Title: Uncharacterized protein At3g11560 (At3g11560), Arabidopsis thaliana

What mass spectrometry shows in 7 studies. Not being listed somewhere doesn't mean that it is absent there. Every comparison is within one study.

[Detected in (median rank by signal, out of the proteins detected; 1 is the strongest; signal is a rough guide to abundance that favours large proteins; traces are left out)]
  seedling | no. 2500 of 5800 (3 studies, 1400 to 3200)
  whole plant | no. 3900 of 7500 (2 studies, 3000 to 4900)

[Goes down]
  150 mM NaCl for 2 days vs untreated, in Col-0, in seedlings of Arabidopsis thaliana Col-0: 3.3-fold (n=3)

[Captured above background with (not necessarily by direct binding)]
  YFP-RH3 pull-down vs untransformed control, Pst DC3000 (HopZ1a) inoculated, in anti-GFP pull-downs from leaves of adult Arabidopsis thaliana plants inoculated with Pseudomonas syringae pv. tomato DC3000 (HopZ1a): quantified only in RH3 HopZ1a (n=3)